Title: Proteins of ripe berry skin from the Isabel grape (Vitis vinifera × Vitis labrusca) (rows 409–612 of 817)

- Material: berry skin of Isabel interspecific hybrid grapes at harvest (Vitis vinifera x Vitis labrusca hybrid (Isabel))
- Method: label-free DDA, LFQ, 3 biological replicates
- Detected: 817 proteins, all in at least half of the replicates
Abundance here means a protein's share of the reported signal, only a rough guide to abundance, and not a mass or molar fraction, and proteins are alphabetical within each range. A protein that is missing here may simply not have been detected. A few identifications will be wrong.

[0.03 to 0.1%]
ADH3 (Alcohol dehydrogenase 3); PDC1 (Pyruvate decarboxylase 1); petA (Cytochrome f); VITISV_014207 (Subtilisin-like protease SBT1.4); VITISV_019335 (Kynurenine formamidase); VITISV_033286 (WIT1/2 N-terminal helical bundle domain-containing protein); VITISV_040452 (SKP1-like protein); VIT_00s0252g00070 (Eukaryotic translation initiation factor 3 subunit E); VIT_00s0283g00020 (Ribonuclease); VIT_00s0670g00010 (T-complex protein 1 subunit eta); VIT_01s0011g06630 (Eukaryotic translation initiation factor 3 subunit I); VIT_02s0012g01250 (Mitochondrial carnitine/acylcarnitine carrier-like protein); VIT_02s0025g00340 (monodehydroascorbate reductase (NADH)); VIT_02s0025g01410 (Long-chain-fatty-acid--CoA ligase); VIT_03s0038g02320 (L-ascorbate peroxidase); VIT_03s0038g04270 (STI1/HOP DP domain-containing protein); VIT_03s0063g00830 (Alpha/beta hydrolase fold-3 domain-containing protein); VIT_03s0088g00260 (Serine carboxypeptidase-like 18).
VIT_04s0008g02320 (Coatomer subunit beta); VIT_05s0020g02770 (DUF3700 domain-containing protein); VIT_05s0020g03180 (Photosystem I reaction center subunit II, chloroplastic); VIT_05s0020g03450 (40S ribosomal protein S18); VIT_05s0049g01120 (Glutathione S-transferase); VIT_06s0004g00480 (Tubulin alpha chain); VIT_06s0004g02890 (Protein disulfide-isomerase); VIT_06s0009g00850 (Strictosidine synthase conserved region domain-containing protein); VIT_07s0005g04440 (NAD-dependent epimerase/dehydratase domain-containing protein); VIT_07s0031g01190 (MICOS complex subunit MIC60); VIT_07s0104g00420 (Dienelactone hydrolase domain-containing protein); VIT_08s0007g01430 (Universal stress protein PHOS32); VIT_08s0007g03970 (Type II peroxiredoxin E); VIT_08s0007g05370 (Strictosidine synthase conserved region domain-containing protein); VIT_08s0040g01190 (3-oxoacyl-[acyl-carrier-protein] reductase FabG); VIT_08s0056g00620 (V-type proton ATPase subunit E); VIT_09s0002g00170 (AAA+ ATPase domain-containing protein); VIT_09s0002g01620 (Uncharacterized protein).
VIT_11s0016g01070 (Thiol protease aleurain-like); VIT_13s0064g01450 (Thioredoxin-like protein Clot); VIT_13s0067g00710 (Nascent polypeptide-associated complex subunit alpha-like protein); VIT_13s0073g00560 (DnaJ protein-like); VIT_13s0074g00150 (Dihydrolipoamide acetyltransferase component of pyruvate dehydrogenase complex); VIT_13s0074g00310 (protein-synthesizing GTPase); VIT_14s0068g01030 (Cytochrome b-c1 complex subunit Rieske, mitochondrial); VIT_16s0050g00390 (Oxalate--CoA ligase); VIT_16s0050g01490 (Uncharacterized protein); VIT_17s0000g01240 (Gamma carbonic anhydrase-like 2, mitochondrial); VIT_17s0000g02480 (EF-hand domain-containing protein); VIT_17s0000g03040 (T-complex protein 1 subunit delta); VIT_18s0001g02260 (Proteasome subunit beta); VIT_18s0001g03230 (N-acyl-L-amino-acid amidohydrolase); VIT_18s0072g00160 (Peroxidase); VIT_19s0014g02840 (3-deoxy-manno-octulosonate cytidylyltransferase); VIT_19s0015g00700 (GOLD domain-containing protein); VIT_19s0085g00880 (Succinate-semialdehyde dehydrogenase).

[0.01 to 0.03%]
Aox2 (Ubiquinol oxidase); cpn21 (Chloroplast chaperonin 21); EIF6 (Eukaryotic translation initiation factor 6); F3H (Naringenin,2-oxoglutarate 3-dioxygenase); FAOMT (Flavonoid 3',5'-methyltransferase); GST3 (Glutathione S-transferase 3); GSVIVT00031140001 (Small ribosomal subunit protein eS1y); PPO (Polyphenol oxidase); VITISV_000576 (Isovaleryl-CoA dehydrogenase, mitochondrial); VITISV_000603 (40S ribosomal protein S7); VITISV_004513 (Coatomer subunit beta); VITISV_008189 (Enoyl reductase (ER) domain-containing protein); VITISV_009130 (Nodulin-related protein 1); VITISV_011364 (40S ribosomal protein S7); VITISV_011590 (Vesicle-fusing ATPase); VITISV_016141 (Delta(24)-sterol reductase); VITISV_021574 (Elongation factor 1-gamma 2-like); VITISV_021647 (Serpin domain-containing protein); VITISV_027063 (NADH:ubiquinone reductase (non-electrogenic)); VITISV_037281 (Haloacid dehalogenase-like hydrolase domain-containing protein Sgpp); VITISV_038234 (Uncharacterized protein); VITISV_039919 (non-specific serine/threonine protein kinase).
VITISV_040054 (Carboxypeptidase); VITISV_041523 (Triosephosphate isomerase, cytosolic); VITISV_043237 (Peptidase A1 domain-containing protein); VITISV_043507 (STI1 domain-containing protein); VIT_00s0125g00280 (Photosystem I reaction center subunit III); VIT_00s0153g00050 (glutathione transferase); VIT_00s0203g00200 (UspA domain-containing protein); VIT_00s0211g00060 (oligopeptidase A); VIT_00s0227g00110 (Glyoxylate/succinic semialdehyde reductase 1); VIT_00s0264g00030 (Aconitate hydratase); VIT_00s0332g00160 (NADH-quinone oxidoreductase subunit D domain-containing protein); VIT_00s0370g00020 (Clathrin light chain); VIT_00s0375g00030 (Alpha-galactosidase); VIT_00s0415g00030 (Heat shock 70 kDa protein, mitochondrial); VIT_00s0531g00050 (Acetyl-CoA acetyltransferase, cytosolic 2); VIT_00s0532g00030 (Thioredoxin h); VIT_00s0620g00020 (Hyaluronan/mRNA-binding protein domain-containing protein); VIT_00s1506g00010 (Uncharacterized protein); VIT_01s0011g02000 (Carboxypeptidase); VIT_01s0011g03410 (Ubiquitin receptor RAD23); VIT_01s0011g05650 (Fe2OG dioxygenase domain-containing protein); VIT_01s0011g05860 (aspartate-semialdehyde dehydrogenase).
VIT_01s0026g00990 (Pyruvate dehydrogenase E1 component subunit alpha); VIT_01s0137g00180 (Very-long-chain 3-oxoacyl-CoA reductase 1); VIT_01s0150g00160 (Cytochrome b-c1 complex subunit Rieske, mitochondrial); VIT_02s0025g01460 (Uncharacterized protein); VIT_02s0025g01500 (Nucleoside diphosphate kinase); VIT_02s0025g02010 (PCI domain-containing protein); VIT_02s0025g02340 (UBX domain-containing protein); VIT_02s0154g00080 (Monocopper oxidase-like protein SKU5); VIT_03s0038g00720 (NADH dehydrogenase [ubiquinone] 1 beta subcomplex subunit 9); VIT_03s0038g02130 (Uncharacterized protein); VIT_03s0038g04750 (UspA domain-containing protein); VIT_03s0063g02030 (4-hydroxy-3-methylbut-2-enyl diphosphate reductase); VIT_03s0088g01170 (Proline iminopeptidase); VIT_03s0088g01290 (inorganic diphosphatase); VIT_04s0008g00830 (NADH:ubiquinone oxidoreductase-like 20kDa subunit domain-containing protein); VIT_04s0008g03770 (Aspartate aminotransferase); VIT_04s0008g05650 (Vesicle-associated membrane protein 711); VIT_04s0008g06320 (Protein MEMO1); VIT_04s0008g07070 (Eukaryotic translation initiation factor 3 subunit B); VIT_04s0023g00820 (ER membrane protein complex subunit 10); VIT_04s0044g01000 (pectinesterase); VIT_04s0210g00050 (Strictosidine synthase conserved region domain-containing protein).
VIT_04s0210g00180 (Isopropylmalate dehydrogenase-like domain-containing protein); VIT_05s0020g02540 (Dienelactone hydrolase domain-containing protein); VIT_05s0020g04150 (GOLD domain-containing protein); VIT_05s0020g04590 (acylaminoacyl-peptidase); VIT_05s0029g00440 (RRM domain-containing protein); VIT_05s0051g00720 (acetyl-CoA C-acyltransferase); VIT_05s0062g01000 (NADP-dependent oxidoreductase domain-containing protein); VIT_05s0077g01430 (Importin subunit alpha); VIT_05s0077g01540 (Bet v I/Major latex protein domain-containing protein); VIT_05s0094g01110 (ACT domain-containing protein); VIT_05s0102g00120 (Glutathione peroxidase); VIT_06s0004g00240 (RuBisCO large subunit-binding protein subunit beta, chloroplastic); VIT_06s0004g04930 (Oxysterol-binding protein-related protein 3C); VIT_06s0004g06860 (Clathrin heavy chain); VIT_06s0004g07060 (E1 ubiquitin-activating enzyme); VIT_06s0004g08150 (Trans-cinnamate 4-monooxygenase); VIT_06s0080g00980 (Secoisolariciresinol dehydrogenase); VIT_07s0005g00250 (Co-chaperone protein p23); VIT_07s0005g05160 (AAA+ ATPase domain-containing protein); VIT_07s0031g01330 (alanine--glyoxylate transaminase); VIT_07s0031g01970 (PCI domain-containing protein); VIT_07s0104g01080 (MPN domain-containing protein).
VIT_08s0007g07220 (Small ribosomal subunit protein uS7 domain-containing protein); VIT_08s0007g07530 (NADPH-dependent aldehyde reductase-like protein, chloroplastic); VIT_08s0056g00810 (GrpE protein homolog); VIT_08s0058g00820 (Uncharacterized protein); VIT_09s0002g00130 (Plasma membrane ATPase); VIT_09s0002g02560 (60S ribosomal protein L28-2); VIT_09s0002g03450 (TauD/TfdA-like domain-containing protein); VIT_09s0002g05800 (AAA+ ATPase domain-containing protein); VIT_10s0003g01240 (14-3-3 domain-containing protein); VIT_10s0003g03870 (Ornithine aminotransferase); VIT_10s0116g01660 (Lactoylglutathione lyase); VIT_11s0016g00020 (Eukaryotic translation initiation factor 5A); VIT_11s0037g00080 (40S ribosomal protein S12); VIT_11s0052g00290 (60S ribosomal protein L7-4); VIT_11s0052g00500 (Glutaredoxin domain-containing protein); VIT_11s0052g00670 (HP domain-containing protein); VIT_12s0035g00280 (Transmembrane 9 superfamily member); VIT_12s0035g01140 (Uncharacterized protein); VIT_12s0059g01310 (Small ubiquitin-related modifier); VIT_12s0134g00430 (UspA domain-containing protein); VIT_13s0019g03470 (Eukaryotic translation initiation factor 3 subunit F); VIT_13s0019g04370 (phosphoglucomutase (alpha-D-glucose-1,6-bisphosphate-dependent)).
VIT_13s0064g00160 (Protein RETICULATA-related 4, chloroplastic); VIT_13s0064g01390 (60S ribosomal protein L6); VIT_13s0067g00550 (Clathrin light chain); VIT_13s0067g00900 (Phosphoinositide phospholipase C); VIT_13s0067g02640 (Alpha-galactosidase); VIT_13s0073g00120 (40S ribosomal protein S17); VIT_14s0030g02020 (NADP-dependent oxidoreductase domain-containing protein); VIT_14s0066g02380 (Protein transport protein SEC13-like B); VIT_14s0068g00680 (Glyceraldehyde-3-phosphate dehydrogenase); VIT_14s0083g01010 (DSBA-like thioredoxin domain-containing protein); VIT_15s0021g00920 (ATP synthase subunit delta', mitochondrial); VIT_15s0021g02230 (T-complex protein 1 subunit alpha); VIT_15s0024g00040 (Chlorophyll a-b binding protein, chloroplastic); VIT_15s0024g00070 (Methylenetetrahydrofolate reductase); VIT_15s0045g01310 (UMP-CMP kinase); VIT_15s0046g02040 (CAAX prenyl protease); VIT_15s0046g03520 (Phosphomannomutase); VIT_16s0013g00620 (peptide-methionine (S)-S-oxide reductase); VIT_16s0022g00670 (Beta-fructofuranosidase); VIT_16s0039g02180 (NADH dehydrogenase [ubiquinone] 1 alpha subcomplex subunit 12); VIT_16s0050g00490 (Tripeptidyl-peptidase 2); VIT_16s0098g01580 (Luminal-binding protein 5).
VIT_16s0098g01630 (Importin N-terminal domain-containing protein); VIT_16s0100g00300 (Enoyl reductase (ER) domain-containing protein); VIT_17s0000g01740 (Putative aspartyl aminopeptidase); VIT_17s0000g05030 (UDP-arabinopyranose mutase); VIT_17s0000g07650 (aminobutyraldehyde dehydrogenase); VIT_17s0000g08170 (T-complex protein 1 subunit gamma); VIT_17s0000g08840 (Trans-2-enoyl-CoA reductase, mitochondrial); VIT_17s0053g00620 (Nascent polypeptide-associated complex subunit beta); VIT_18s0001g00480 (CCT-beta); VIT_18s0001g12690 (NmrA-like domain-containing protein); VIT_18s0089g00410 (Sucrose-phosphate synthase); VIT_18s0122g00960 (Glyceraldehyde-3-phosphate dehydrogenase); VIT_19s0014g01020 (Protein transport protein Sec61 subunit alpha); VIT_19s0014g01640 (Malate dehydrogenase); VIT_19s0014g02480 (Probable bifunctional methylthioribulose-1-phosphate dehydratase/enolase-phosphatase E1 1); VIT_19s0015g01400 (DNA damage-inducible protein 1); VIT_19s0027g00780 (NADH dehydrogenase [ubiquinone] flavoprotein 1, mitochondrial); VIT_19s0085g00260 (Sulfurtransferase).